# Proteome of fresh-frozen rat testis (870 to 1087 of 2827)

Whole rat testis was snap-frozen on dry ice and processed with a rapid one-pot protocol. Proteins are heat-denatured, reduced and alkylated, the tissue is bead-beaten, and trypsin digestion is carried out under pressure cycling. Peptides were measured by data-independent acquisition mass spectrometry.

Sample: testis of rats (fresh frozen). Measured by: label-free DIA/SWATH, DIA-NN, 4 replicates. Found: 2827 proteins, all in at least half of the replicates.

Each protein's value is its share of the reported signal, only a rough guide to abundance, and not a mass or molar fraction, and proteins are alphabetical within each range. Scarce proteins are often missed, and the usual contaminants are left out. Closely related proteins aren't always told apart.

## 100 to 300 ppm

| gene | name |
| --- | --- |
| Abca17 | ATP-binding cassette sub-family A member 17 |
| Abhd10 | Palmitoyl-protein thioesterase ABHD10, mitochondrial |
| Adrm1 | Proteasomal ubiquitin receptor ADRM1 |
| Aifm1 | Apoptosis-inducing factor 1, mitochondrial |
| Ak3 | GTP:AMP phosphotransferase AK3, mitochondrial |
| Alad | Delta-aminolevulinic acid dehydratase |
| Aldh1l1 | Cytosolic 10-formyltetrahydrofolate dehydrogenase |
| Aldoc | Fructose-bisphosphate aldolase C |
| Allc | Probable inactive allantoicase |
| Ap1m1 | AP-1 complex subunit mu-1 |
| Ap2s1 | AP-2 complex subunit sigma |
| Arcn1 | Coatomer subunit delta |
| Arf5 | ADP-ribosylation factor 5 |
| Arpc2 | Actin-related protein 2/3 complex subunit 2 |
| Asl | Argininosuccinate lyase |
| Atp5mk | ATP synthase F(0) complex subunit k, mitochondrial |
| Atp6v1b2 | V-type proton ATPase subunit B, brain isoform |
| Bgn | Biglycan |
| Cadm1 | Cell adhesion molecule 1 |
| Ccdc91 | Coiled-coil domain-containing protein 91 |
| Cd47 | Leukocyte surface antigen CD47 |
| Cdc37 | Hsp90 co-chaperone Cdc37 |
| Chtop | Chromatin target of PRMT1 protein |
| Comt | Catechol O-methyltransferase |
| Copb1 | Coatomer subunit beta |
| Cops2 | COP9 signalosome complex subunit 2 |
| Cox6a1 | Cytochrome c oxidase subunit 6A1, mitochondrial |
| Cst8 | Cystatin-8 |
| Ctsh | Pro-cathepsin H |
| Cul5 | Cullin-5 |
| Cyb5r1 | NADH-cytochrome b5 reductase 1 |
| Cyb5r3 | NADH-cytochrome b5 reductase 3 |
| Ddah2 | Putative hydrolase DDAH2 |
| Des | Desmin |
| Dnm1l | Dynamin-1-like protein |
| Dpysl5 | Dihydropyrimidinase-related protein 5 |
| Dync1li2 | Cytoplasmic dynein 1 light intermediate chain 2 |
| Dynlrb1 | Dynein light chain roadblock-type 1 |
| Ehd1 | EH domain-containing protein 1 |
| Eif3e | Eukaryotic translation initiation factor 3 subunit E |
| Eif3g | Eukaryotic translation initiation factor 3 subunit G |
| Emb | Embigin |
| Etfdh | Electron transfer flavoprotein-ubiquinone oxidoreductase, mitochondrial |
| Faf2 | FAS-associated factor 2 |
| Fahd2a | Oxaloacetate tautomerase Fahd2a, mitochondrial |
| Fbl | rRNA 2'-O-methyltransferase fibrillarin |
| Fn1 | Fibronectin |
| Fubp1 | Far upstream element-binding protein 1 |
| Gars1 | Glycine--tRNA ligase |
| Ghitm | Growth hormone-inducible transmembrane protein |
| Gnb2 | Guanine nucleotide-binding protein G(I)/G(S)/G(T) subunit beta-2 |
| Gpx1 | Glutathione peroxidase 1 |
| Gsto2 | Glutathione S-transferase omega-2 |
| Hsd17b12 | Very-long-chain 3-oxoacyl-CoA reductase |
| Itih3 | Inter-alpha-trypsin inhibitor heavy chain H3 |
| Khdrbs3 | KH domain-containing, RNA-binding, signal transduction-associated protein 3 |
| Kif5a | Kinesin heavy chain isoform 5A |
| Kif5b | Kinesin-1 heavy chain |
| Lamb2 | Laminin subunit beta-2 |
| Lasp1 | LIM and SH3 domain protein 1 |
| Lcmt2 | tRNA wybutosine-synthesizing protein 4 |
| Lman1 | Protein ERGIC-53 |
| Lonp1 | Lon protease homolog, mitochondrial |
| Lpp | Lipoma-preferred partner homolog |
| Lta4h | Leukotriene A-4 hydrolase |
| Lzic | Protein LZIC |
| Magoh | Protein mago nashi homolog |
| Mapk15 | Mitogen-activated protein kinase 15 |
| Mgat4d | Alpha-1,3-mannosyl-glycoprotein 4-beta-N-acetylglucosaminyltransferase-like protein MGAT4D |
| Mpc2 | Mitochondrial pyruvate carrier 2 |
| Mt-atp8 | ATP synthase F(0) complex subunit 8 |
| Myh10 | Myosin-10 |
| Myl11 | Myosin regulatory light chain 11 |
| Nae1 | NEDD8-activating enzyme E1 regulatory subunit |
| Napa | Alpha-soluble NSF attachment protein |
| Ndufa10 | NADH dehydrogenase [ubiquinone] 1 alpha subcomplex subunit 10, mitochondrial |
| Ndufa5 | NADH dehydrogenase [ubiquinone] 1 alpha subcomplex subunit 5 |
| Ndufa9 | NADH dehydrogenase [ubiquinone] 1 alpha subcomplex subunit 9, mitochondrial |
| Ndufs2 | NADH dehydrogenase [ubiquinone] iron-sulfur protein 2, mitochondrial |
| Nenf | Neudesin |
| Nit1 | Deaminated glutathione amidase |
| Nsf | Vesicle-fusing ATPase |
| Nt5c3b | 7-methylguanosine phosphate-specific 5'-nucleotidase |
| Nt5e | 5'-nucleotidase |
| Nudt21 | Cleavage and polyadenylation specificity factor subunit 5 |
| Orm1 | Alpha-1-acid glycoprotein |
| Oscp1 | Protein OSCP1 |
| Pah | Phenylalanine-4-hydroxylase |
| Parp1 | Poly [ADP-ribose] polymerase 1 |
| Pgrmc2 | Membrane-associated progesterone receptor component 2 |
| Plec | Plectin |
| Pmpcb | Mitochondrial-processing peptidase subunit beta |
| Prelp | Prolargin |
| Prkra | Interferon-inducible double-stranded RNA-dependent protein kinase activator A |
| Psmd9 | 26S proteasome non-ATPase regulatory subunit 9 |
| Psme2 | Proteasome activator complex subunit 2 |
| Psmf1 | Proteasome inhibitor PI31 subunit |
| Ptms | Parathymosin |
| Pyroxd2 | Pyridine nucleotide-disulfide oxidoreductase domain-containing protein 2 |
| Q66H24 | Uncharacterized protein C9orf40 homolog |
| Ralb | Ras-related protein Ral-B |
| Rbm3 | RNA-binding protein 3 |
| Rbm8a | RNA-binding protein 8A |
| Reep5 | Receptor expression-enhancing protein 5 |
| Rps15 | Small ribosomal subunit protein uS19 |
| Rps24 | Small ribosomal subunit protein eS24 |
| Rps29 | Small ribosomal subunit protein uS14 |
| Sar1b | Small COPII coat GTPase SAR1B |
| Septin7 | Septin-7 |
| Serbp1 | SERPINE1 mRNA-binding protein 1 |
| Sgta | Small glutamine-rich tetratricopeptide repeat-containing protein alpha |
| Slmap | Sarcolemmal membrane-associated protein |
| Smpx | Small muscular protein |
| Snrnp200 | U5 small nuclear ribonucleoprotein 200 kDa helicase |
| Snx1 | Sorting nexin-1 |
| Snx3 | Sorting nexin-3 |
| Spesp1 | Sperm equatorial segment protein 1 |
| Spmip4 | Sperm-associated microtubule inner protein 4 |
| Sptbn2 | Spectrin beta chain, non-erythrocytic 2 |
| Srsf6 | Serine/arginine-rich splicing factor 6 |
| Stim1 | Stromal interaction molecule 1 |
| Stoml2 | Stomatin-like protein 2, mitochondrial |
| Strap | Serine-threonine kinase receptor-associated protein |
| Sult1a1 | Sulfotransferase 1A1 |
| T-enol | Putative protein T-ENOL |
| Tecr | Very-long-chain enoyl-CoA reductase |
| Tmed10 | Transmembrane emp24 domain-containing protein 10 |
| Tmed2 | Transmembrane emp24 domain-containing protein 2 |
| Trappc3 | Trafficking protein particle complex subunit 3 |
| Uba3 | NEDD8-activating enzyme E1 catalytic subunit |
| Ubqln1 | Ubiquilin-1 |
| Ubxn1 | UBX domain-containing protein 1 |
| Ufl1 | E3 UFM1-protein ligase 1 |
| Vamp3/Vamp2 | Vesicle-associated membrane protein 3 |
| Vsig1 | V-set and immunoglobulin domain-containing protein 1 |

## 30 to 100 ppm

| gene | name |
| --- | --- |
| A1cf | APOBEC1 complementation factor |
| Acads | Short-chain specific acyl-CoA dehydrogenase, mitochondrial |
| Acr | Acrosin |
| Add1 | Alpha-adducin |
| Adissp | Adipose-secreted signaling protein |
| Afdn | Afadin |
| Agxt2 | Alanine--glyoxylate aminotransferase 2, mitochondrial |
| Aif1 | Allograft inflammatory factor 1 |
| Aimp2 | Aminoacyl tRNA synthase complex-interacting multifunctional protein 2 |
| Aldh1a2 | Retinal dehydrogenase 2 |
| Aldh3a2 | Aldehyde dehydrogenase family 3 member A2 |
| Ap2a2 | AP-2 complex subunit alpha-2 |
| Arl1 | ADP-ribosylation factor-like protein 1 |
| Arpc1a | Actin-related protein 2/3 complex subunit 1A |
| Arpc5 | Actin-related protein 2/3 complex subunit 5 |
| Atp5mg | ATP synthase F(0) complex subunit g, mitochondrial |
| C9 | Complement component C9 |
| Cdk16 | Cyclin-dependent kinase 16 |
| Ciapin1 | Anamorsin |
| Cimip2a | Ciliary microtubule inner protein 2A |
| Copg2 | Coatomer subunit gamma-2 |
| Csrp3 | Cysteine and glycine-rich protein 3 |
| Dctn1 | Dynactin subunit 1 |
| Dhcr7 | 7-dehydrocholesterol reductase |
| Dnm3 | Dynamin-3 |
| Dynlt1 | Dynein light chain Tctex-type 1 |
| Edc4 | Enhancer of mRNA-decapping protein 4 |
| Eif3h | Eukaryotic translation initiation factor 3 subunit H |
| Eif3i | Eukaryotic translation initiation factor 3 subunit I |
| Fdxr | NADPH:adrenodoxin oxidoreductase, mitochondrial |
| Fkbp6 | Inactive peptidyl-prolyl cis-trans isomerase FKBP6 |
| Gss | Glutathione synthetase |
| Hacl1 | 2-hydroxyacyl-CoA lyase 1 |
| Hsd17b8 | (3R)-3-hydroxyacyl-CoA dehydrogenase |
| Hsdl2 | Hydroxysteroid dehydrogenase-like protein 2 |
| Hspa1a/Hspa1b | Heat shock 70 kDa protein 1A |
| Idh3g | Isocitrate dehydrogenase [NAD] subunit gamma 1, mitochondrial |
| Ilf2 | Interleukin enhancer-binding factor 2 |
| Kif3c | Kinesin-like protein KIF3C |
| Knstrn | Small kinetochore-associated protein |
| Lrpap1 | Alpha-2-macroglobulin receptor-associated protein |
| Map1b | Microtubule-associated protein 1B |
| Mat2a | S-adenosylmethionine synthase isoform type-2 |
| Mgll | Monoglyceride lipase |
| Ndufs4 | NADH dehydrogenase [ubiquinone] iron-sulfur protein 4, mitochondrial |
| Niban1 | Protein Niban 1 |
| Nmt1 | Glycylpeptide N-tetradecanoyltransferase 1 |
| Nudt9 | ADP-ribose pyrophosphatase, mitochondrial |
| Nup50 | Nuclear pore complex protein Nup50 |
| Paics | Bifunctional phosphoribosylaminoimidazole carboxylase/phosphoribosylaminoimidazole succinocarboxamide synthetase |
| Pc | Pyruvate carboxylase, mitochondrial |
| Pdcd4 | Programmed cell death protein 4 |
| Pepd | Xaa-Pro dipeptidase |
| Pfkl | ATP-dependent 6-phosphofructokinase, liver type |
| Pfn3 | Profilin-3 |
| Pmpca | Mitochondrial-processing peptidase subunit alpha |
| Por | NADPH--cytochrome P450 reductase |
| Prpf6 | Pre-mRNA-processing factor 6 |
| Prps1 | Ribose-phosphate pyrophosphokinase 1 |
| Puf60 | Poly(U)-binding-splicing factor PUF60 |
| Purb | Transcriptional regulator protein Pur-beta |
| Rad50 | DNA repair protein RAD50 |
| Rpl28 | Large ribosomal subunit protein eL28 |
| Rpl29 | Large ribosomal subunit protein eL29 |
| Rps27 | Small ribosomal subunit protein eS27 |
| Septin3 | Neuronal-specific septin-3 |
| Slc25a1 | Tricarboxylate transport protein, mitochondrial |
| Slc4a1 | Band 3 anion transport protein |
| Snx27 | Sorting nexin-27 |
| Srsf9 | Serine/arginine-rich splicing factor 9 |
| Tekt2 | Tektin-2 |
| Tekt3 | Tektin-3 |
| Thrap3 | Thyroid hormone receptor-associated protein 3 |
| Tiprl | TIP41-like protein |
| Tmpo | Lamina-associated polypeptide 2, isoform beta |
| Txnrd1 | Thioredoxin reductase 1, cytoplasmic |
| Ube2d2b | Ubiquitin-conjugating enzyme E2 D2B |
| Ubxn4 | UBX domain-containing protein 4 |
| Ufc1 | Ubiquitin-fold modifier-conjugating enzyme 1 |
| Uso1 | General vesicular transport factor p115 |
| Vapb | Vesicle-associated membrane protein-associated protein B |
| Vgf | Neurosecretory protein VGF |
| Zmynd10 | Zinc finger MYND domain-containing protein 10 |